== 5-Keto-gluconic acid ==

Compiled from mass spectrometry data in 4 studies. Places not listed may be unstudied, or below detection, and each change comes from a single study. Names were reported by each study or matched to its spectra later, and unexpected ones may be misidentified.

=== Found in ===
• blood serum (Homo sapiens) | 1 study
• extensor digitorum longus muscle (Mus musculus) | 1 study
• soleus muscle (Mus musculus) | 1 study
• blood serum (Mus musculus) | 1 study
• small cell lung cancer cells (Mus musculus) | 1 study
• CD8+ T cells (Mus musculus) | 1 study

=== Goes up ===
• G6pd knockout vs G6pd control [activated splenic naive CD8+ T cells from male C57BL/6J mice, cultured with anti-CD3, anti-CD28 and IL-2 for 24 h]: 3.4× (n=3)

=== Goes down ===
• mild COVID-19 vs SARS-CoV-2 negative [serum of patients tested for SARS-CoV-2]: 2.8× (n=17)